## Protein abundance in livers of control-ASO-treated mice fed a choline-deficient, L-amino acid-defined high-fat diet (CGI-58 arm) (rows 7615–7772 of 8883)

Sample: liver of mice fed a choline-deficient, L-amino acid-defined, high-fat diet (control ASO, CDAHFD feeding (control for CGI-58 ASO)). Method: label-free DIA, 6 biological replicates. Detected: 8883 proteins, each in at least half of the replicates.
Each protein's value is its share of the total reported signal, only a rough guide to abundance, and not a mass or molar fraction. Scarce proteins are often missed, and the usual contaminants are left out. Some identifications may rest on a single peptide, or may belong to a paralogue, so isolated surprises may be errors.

| rank | gene | accession | name | share (ppm) | found in |
| --- | --- | --- | --- | --- | --- |
| 7615 | Borcs7 | Q9CRC6 | BLOC-1-related complex subunit 7 | 1.2 | 5/6 |
| 7616 | Rad9a | Q9Z0F6 | Cell cycle checkpoint control protein RAD9A | 1.2 | 6/6 |
| 7617 | Abl2 | Q4JIM5 | Tyrosine-protein kinase ABL2 | 1.2 | 6/6 |
| 7618 | Nek3 | Q9R0A5 | Serine/threonine-protein kinase Nek3 | 1.2 | 6/6 |
| 7619 | Ntm | Q99PJ0 | Neurotrimin | 1.2 | 5/6 |
| 7620 | Clec11a | O88200 | C-type lectin domain family 11 member A | 1.2 | 5/6 |
| 7621 | Baz2a | Q91YE5 | Bromodomain adjacent to zinc finger domain protein 2A | 1.2 | 6/6 |
| 7622 | Exoc3l1 | Q8BI71 | Exocyst complex component 3-like protein | 1.2 | 6/6 |
| 7623 | Pcsk5 | Q04592 | Proprotein convertase subtilisin/kexin type 5 | 1.2 | 3/6 |
| 7624 | Clec6a | Q9JKF4 | C-type lectin domain family 6 member A | 1.2 | 6/6 |
| 7625 | Pdcd2l | Q8C5N5 | Programmed cell death protein 2-like | 1.2 | 6/6 |
| 7626 | Itga2 | Q62469 | Integrin alpha-2 | 1.2 | 6/6 |
| 7627 | Gramd1b | Q80TI0 | Protein Aster-B | 1.2 | 5/6 |
| 7628 | P03977 | P03977 | Ig kappa chain V-III region 50S10.1 | 1.2 | 4/6 |
| 7629 | Mettl21A | Q9CQL0 | Protein N-lysine methyltransferase METTL21A | 1.2 | 6/6 |
| 7630 | Abca9 | Q8K449 | ATP-binding cassette sub-family A member 9 | 1.2 | 6/6 |
| 7631 | Scnm1 | Q8K136 | Sodium channel modifier 1 | 1.2 | 6/6 |
| 7632 | Emilin2 | Q8K482 | EMILIN-2 | 1.2 | 5/6 |
| 7633 | Polr3k | Q9CQZ7 | DNA-directed RNA polymerase III subunit RPC10 | 1.2 | 5/6 |
| 7634 | Dstyk | Q6XUX1 | Dual serine/threonine and tyrosine protein kinase | 1.2 | 6/6 |
| 7635 | Jmjd1c | Q69ZK6 | Probable JmjC domain-containing histone demethylation protein 2C | 1.2 | 6/6 |
| 7636 | Rbis | Q0VG62 | Ribosomal biogenesis factor | 1.2 | 6/6 |
| 7637 | Epha1 | Q60750 | Ephrin type-A receptor 1 | 1.2 | 6/6 |
| 7638 | Nfatc3 | P97305 | Nuclear factor of activated T-cells, cytoplasmic 3 | 1.2 | 6/6 |
| 7639 | Dcun1d4 | Q8CCA0 | DCN1-like protein 4 | 1.2 | 6/6 |
| 7640 | Brd9 | Q3UQU0 | Bromodomain-containing protein 9 | 1.2 | 4/6 |
| 7641 | Rab40c | Q8VHQ4 | Ras-related protein Rab-40C | 1.2 | 4/6 |
| 7642 | Fam135a | Q6NS59 | Protein FAM135A | 1.2 | 6/6 |
| 7643 | Rragd | Q7TT45 | Ras-related GTP-binding protein D | 1.2 | 6/6 |
| 7644 | Prpf40b | Q80W14 | Pre-mRNA-processing factor 40 homolog B | 1.2 | 6/6 |
| 7645 | Lipg | Q9WVG5 | Endothelial lipase | 1.2 | 5/6 |
| 7646 | Setdb2 | Q8C267 | Histone-lysine N-methyltransferase SETDB2 | 1.2 | 6/6 |
| 7647 | Papln | Q9EPX2 | Papilin | 1.2 | 6/6 |
| 7648 | Tpgs1 | Q99MS8 | Tubulin polyglutamylase complex subunit 1 | 1.2 | 4/6 |
| 7649 | Cdk8/Cdk19 | Q8R3L8 | Cyclin-dependent kinase 8 | 1.2 | 6/6 |
| 7650 | Icmt | Q9EQK7 | Protein-S-isoprenylcysteine O-methyltransferase | 1.2 | 4/6 |
| 7651 | Sharpin | Q91WA6 | Sharpin | 1.2 | 6/6 |
| 7652 | Pdrg1 | P59048 | p53 and DNA damage-regulated protein 1 | 1.2 | 6/6 |
| 7653 | Gpn2 | Q8VEJ1 | GPN-loop GTPase 2 | 1.2 | 6/6 |
| 7654 | Nr1h2 | Q60644 | Oxysterols receptor LXR-beta | 1.2 | 4/6 |
| 7655 | Hvcn1 | Q3U2S8 | Voltage-gated hydrogen channel 1 | 1.2 | 6/6 |
| 7656 | Cbx4 | O55187 | E3 SUMO-protein ligase CBX4 | 1.2 | 6/6 |
| 7657 | P01654 | P01654 | Ig kappa chain V-III region PC 2880/PC 1229 | 1.2 | 3/6 |
| 7658 | Edrf1 | Q6GQV7 | Erythroid differentiation-related factor 1 | 1.2 | 6/6 |
| 7659 | Trpm7 | Q923J1 | Transient receptor potential cation channel subfamily M member 7 | 1.2 | 6/6 |
| 7660 | Josd1 | Q9DBJ6 | Josephin-1 | 1.1 | 6/6 |
| 7661 | Chd3 | B1AR17 | DNA helicase | 1.1 | 6/6 |
| 7662 | Srebf1 | Q9WTN3 | Sterol regulatory element-binding protein 1 | 1.1 | 6/6 |
| 7663 | Abcc4 | E9Q236 | ATP-binding cassette sub-family C member 4 | 1.1 | 6/6 |
| 7664 | B4galt5 | Q9JMK0 | Beta-1,4-galactosyltransferase 5 | 1.1 | 4/6 |
| 7665 | Ccdc141 | E9Q8Q6 | Coiled-coil domain-containing protein 141 | 1.1 | 6/6 |
| 7666 | Adtrp | Q8C138 | Androgen-dependent TFPI-regulating protein | 1.1 | 5/6 |
| 7667 | Tasp1 | Q8R1G1 | Threonine aspartase 1 | 1.1 | 6/6 |
| 7668 | Ttc39a | A2ACP1 | Tetratricopeptide repeat protein 39A | 1.1 | 5/6 |
| 7669 | Zdhhc3 | Q8R173 | Palmitoyltransferase ZDHHC3 | 1.1 | 5/6 |
| 7670 | Ino80c | Q8BHA0 | INO80 complex subunit C | 1.1 | 6/6 |
| 7671 | Obp2b | A2BHR0 | Odorant binding protein 2B | 1.1 | 5/6 |
| 7672 | Zfx | P17012 | Zinc finger X-chromosomal protein | 1.1 | 6/6 |
| 7673 | Dennd5a | Q6PAL8 | DENN domain-containing protein 5A | 1.1 | 6/6 |
| 7674 | Ca13 | Q9D6N1 | Carbonic anhydrase 13 | 1.1 | 5/6 |
| 7675 | Ndst2 | P52850 | Bifunctional heparan sulfate N-deacetylase/N-sulfotransferase 2 | 1.1 | 6/6 |
| 7676 | Slfn1 | Q9Z0I7 | Schlafen family member 1 | 1.1 | 5/6 |
| 7677 | Taf13 | P61216 | Transcription initiation factor TFIID subunit 13 | 1.1 | 6/6 |
| 7678 | Rtkn | Q8C6B2 | Rhotekin | 1.1 | 6/6 |
| 7679 | Zscan21 | Q07231 | Zinc finger and SCAN domain-containing protein 21 | 1.1 | 5/6 |
| 7680 | Gem | P55041 | GTP-binding protein GEM | 1.1 | 6/6 |
| 7681 | Heg1 | E9Q7X6 | Protein HEG homolog 1 | 1.1 | 6/6 |
| 7682 | Usp45 | Q8K387 | Ubiquitin carboxyl-terminal hydrolase 45 | 1.1 | 6/6 |
| 7683 | Hlf | Q8BW74 | Hepatic leukemia factor | 1.1 | 4/6 |
| 7684 | Yae1d1 | Q9DAY6 | Yae1 domain containing 1 | 1.1 | 5/6 |
| 7685 | Mfsd9 | Q8C0T7 | Major facilitator superfamily domain-containing protein 9 | 1.1 | 6/6 |
| 7686 | Nsmce3 | Q9CPR8 | Non-structural maintenance of chromosomes element 3 homolog | 1.1 | 6/6 |
| 7687 | Tmem248 | Q3TBN1 | Transmembrane protein 248 | 1.1 | 6/6 |
| 7688 | Rnf10 | Q3UIW5 | E3 ubiquitin-protein ligase RNF10 | 1.1 | 6/6 |
| 7689 | Mettl15 | Q9DCL4 | 12S rRNA N(4)-cytidine methyltransferase METTL15 | 1.1 | 6/6 |
| 7690 | Cenpa | O35216 | Histone H3-like centromeric protein A | 1.1 | 6/6 |
| 7691 | Akt3 | Q9WUA6 | RAC-gamma serine/threonine-protein kinase | 1.1 | 6/6 |
| 7692 | Hdac7 | Q8C2B3 | Histone deacetylase 7 | 1.1 | 5/6 |
| 7693 | Ehmt1 | Q5DW34 | Histone-lysine N-methyltransferase EHMT1 | 1.1 | 6/6 |
| 7694 | Igkv12-46 | A0A140T8P6 | Immunoglobulin kappa variable 12-46 | 1.1 | 5/6 |
| 7695 | Selenom | Q8VHC3 | Selenoprotein M | 1.1 | 6/6 |
| 7696 | Sdhaf3 | Q8BQU3 | Succinate dehydrogenase assembly factor 3, mitochondrial | 1.1 | 4/6 |
| 7697 | Col5a1 | O88207 | Collagen alpha-1(V) chain | 1.1 | 4/6 |
| 7698 | Ushbp1 | Q8R370 | Harmonin-binding protein USHBP1 | 1.1 | 6/6 |
| 7699 | Plxna1 | P70206 | Plexin-A1 | 1.1 | 6/6 |
| 7700 | Pld2 | P97813 | Phospholipase D2 | 1.1 | 6/6 |
| 7701 | Btbd9 | Q8C726 | BTB/POZ domain-containing protein 9 | 1.1 | 6/6 |
| 7702 | Mettl25b | Q8BZG5 | Methyltransferase-like protein 25B | 1.1 | 3/6 |
| 7703 | Akap11 | E9Q777 | A kinase (PRKA) anchor protein 11 | 1.1 | 6/6 |
| 7704 | Gskip | Q8BGR8 | GSK3B-interacting protein | 1.1 | 6/6 |
| 7705 | Atp6v0d2 | Q80SY3 | V-type proton ATPase subunit d 2 | 1.1 | 5/6 |
| 7706 | Gata4 | Q08369 | Transcription factor GATA-4 | 1.1 | 6/6 |
| 7707 | Rarres1 | F6ZIS7 | Retinoic acid receptor responder (tazarotene induced) 1 | 1.1 | 6/6 |
| 7708 | Apc | Q61315 | Adenomatous polyposis coli protein | 1.1 | 6/6 |
| 7709 | Rhbdf2 | Q80WQ6 | Inactive rhomboid protein 2 | 1.1 | 6/6 |
| 7710 | Pdgfra | P26618 | Platelet-derived growth factor receptor alpha | 1.1 | 6/6 |
| 7711 | Nkapd1 | E9PUQ3 | NKAP domain containing 1 | 1.1 | 6/6 |
| 7712 | Kctd17 | E0CYQ0 | Potassium channel tetramerisation domain containing 17 | 1.1 | 6/6 |
| 7713 | Abi3bp | A0A338P6S8 | ABI family member 3 binding protein | 1.1 | 6/6 |
| 7714 | Padi2 | Q08642 | Protein-arginine deiminase type-2 | 1.1 | 4/6 |
| 7715 | Med9 | Q8VCS6 | Mediator of RNA polymerase II transcription subunit 9 | 1.1 | 6/6 |
| 7716 | Tfdp1 | Q08639 | Transcription factor Dp-1 | 1.1 | 4/6 |
| 7717 | Aar2 | Q9D2V5 | Protein AAR2 homolog | 1.1 | 6/6 |
| 7718 | Tnk2 | O54967 | Activated CDC42 kinase 1 | 1.1 | 6/6 |
| 7719 | Gabpb1 | Q00420 | GA-binding protein subunit beta-1 | 1.1 | 6/6 |
| 7720 | Mgat4b | Q812F8 | Alpha-1,3-mannosyl-glycoprotein 4-beta-N-acetylglucosaminyltransferase B | 1.1 | 6/6 |
| 7721 | Hps1 | O08983 | BLOC-3 complex member HPS1 | 1.1 | 6/6 |
| 7722 | Plaur | P35456 | Urokinase plasminogen activator surface receptor | 1.1 | 5/6 |
| 7723 | Itprip | Q3TNL8 | Inositol 1,4,5-trisphosphate receptor-interacting protein | 1.1 | 5/6 |
| 7724 | Psd4 | Q8BLR5 | PH and SEC7 domain-containing protein 4 | 1.1 | 5/6 |
| 7725 | Alkbh4 | Q9D8F1 | Alpha-ketoglutarate-dependent dioxygenase alkB homolog 4 | 1.1 | 6/6 |
| 7726 | Dnase1 | P49183 | Deoxyribonuclease-1 | 1.1 | 6/6 |
| 7727 | Nbeal1 | E9PYP2 | Neurobeachin like 1 | 1.1 | 6/6 |
| 7728 | Kifc1 | Q9QWT9 | Kinesin-like protein KIFC1 | 1.1 | 5/6 |
| 7729 | Rnpepl1 | G5E872 | Aminopeptidase RNPEPL1 | 1.1 | 5/6 |
| 7730 | Trpv2 | Q9WTR1 | Transient receptor potential cation channel subfamily V member 2 | 1.1 | 6/6 |
| 7731 | Ell2 | Q3UKU1 | RNA polymerase II elongation factor ELL2 | 1.1 | 6/6 |
| 7732 | Sgms2 | Q9D4B1 | Phosphatidylcholine:ceramide cholinephosphotransferase 2 | 1.1 | 5/6 |
| 7733 | Itpkc | Q7TS72 | Inositol-trisphosphate 3-kinase C | 1.1 | 6/6 |
| 7734 | Nexn | Q7TPW1 | Nexilin | 1.1 | 6/6 |
| 7735 | Fli1 | P26323 | Friend leukemia integration 1 transcription factor | 1.1 | 6/6 |
| 7736 | H1f10 | Q80ZM5 | H1 histone family, member X | 1.1 | 5/6 |
| 7737 | Acss1 | Q99NB1 | Acetyl-coenzyme A synthetase 2-like, mitochondrial | 1.1 | 6/6 |
| 7738 | Hbp1 | Q8R316 | HMG box-containing protein 1 | 1.1 | 6/6 |
| 7739 | Suco | Q8C341 | SUN domain-containing ossification factor | 1.1 | 6/6 |
| 7740 | Josd2 | Q9CR30 | Josephin-2 | 1.1 | 5/6 |
| 7741 | Tfb2m | Q3TL26 | Dimethyladenosine transferase 2, mitochondrial | 1.1 | 6/6 |
| 7742 | Lin9 | Q8C735 | Protein lin-9 homolog | 1.1 | 6/6 |
| 7743 | Adgre4 | Q91ZE5 | Adhesion G protein-coupled receptor E4 | 1.1 | 6/6 |
| 7744 | Osmr | O70458 | Oncostatin-M-specific receptor subunit beta | 1.1 | 5/6 |
| 7745 | Lrch4 | Q921G6 | Leucine-rich repeat and calponin homology domain-containing protein 4 | 1.1 | 5/6 |
| 7746 | Peli1 | Q8C669 | E3 ubiquitin-protein ligase pellino homolog 1 | 1.1 | 6/6 |
| 7747 | Xxylt1 | Q3U4G3 | Xyloside xylosyltransferase 1 | 1.1 | 6/6 |
| 7748 | Pram1 | Q6BCL1 | PML-RARA-regulated adapter molecule 1 | 1.1 | 5/6 |
| 7749 | Slc30a10 | Q3UVU3 | Calcium/manganese antiporter SLC30A10 | 1.1 | 6/6 |
| 7750 | Rftn1 | Q6A0D4 | Raftlin | 1.1 | 6/6 |
| 7751 | Prmt6 | Q6NZB1 | Protein arginine N-methyltransferase 6 | 1.1 | 6/6 |
| 7752 | Aurka | P97477 | Aurora kinase A | 1.1 | 4/6 |
| 7753 | Crlf2 | Q8CII9 | Cytokine receptor-like factor 2 | 1.1 | 6/6 |
| 7754 | Gimap1 | P70224 | GTPase IMAP family member 1 | 1.1 | 6/6 |
| 7755 | Nova2 | A0A1W2P872 | RNA-binding protein Nova-2 | 1.1 | 5/6 |
| 7756 | Ildr2 | B5TVM2 | Immunoglobulin-like domain-containing receptor 2 | 1.1 | 5/6 |
| 7757 | Akap7 | Q7TN79 | A-kinase anchor protein 7 isoform gamma | 1.1 | 6/6 |
| 7758 | Rffl | Q6ZQM0 | E3 ubiquitin-protein ligase rififylin | 1.1 | 6/6 |
| 7759 | Chst15 | Q91XQ5 | Carbohydrate sulfotransferase 15 | 1.1 | 5/6 |
| 7760 | Rgl1 | Q60695 | Ral guanine nucleotide dissociation stimulator-like 1 | 1.1 | 6/6 |
| 7761 | Fbrs | Q8R089 | Probable fibrosin-1 | 1.1 | 5/6 |
| 7762 | Dvl3 | Q61062 | Segment polarity protein dishevelled homolog DVL-3 | 1.1 | 6/6 |
| 7763 | Lsm10 | Q8QZX5 | U7 snRNA-associated Sm-like protein LSm10 | 1.1 | 6/6 |
| 7764 | Tnfrsf1b | P25119 | Tumor necrosis factor receptor superfamily member 1B | 1.1 | 6/6 |
| 7765 | Zfp825 | A0A1Y7VK00 | Zinc finger protein 825 | 1.1 | 6/6 |
| 7766 | Ccdc85c | E9Q6B2 | Coiled-coil domain-containing protein 85C | 1.1 | 6/6 |
| 7767 | Csgalnact2 | Q8C1F4 | Chondroitin sulfate N-acetylgalactosaminyltransferase 2 | 1.1 | 5/6 |
| 7768 | Kbtbd4 | Q8R179 | Kelch repeat and BTB domain-containing protein 4 | 1.1 | 6/6 |
| 7769 | Siglec12 | Q91Y57 | Sialic acid-binding Ig-like lectin 12 | 1.1 | 6/6 |
| 7770 | Ppp1r16a | Q923M0 | Protein phosphatase 1 regulatory subunit 16A | 1.1 | 6/6 |
| 7771 | Sfr1 | Q8BP27 | Swi5-dependent recombination DNA repair protein 1 homolog | 1.1 | 6/6 |
| 7772 | Pygo2 | Q80V76 | Pygopus 2 | 1.1 | 4/6 |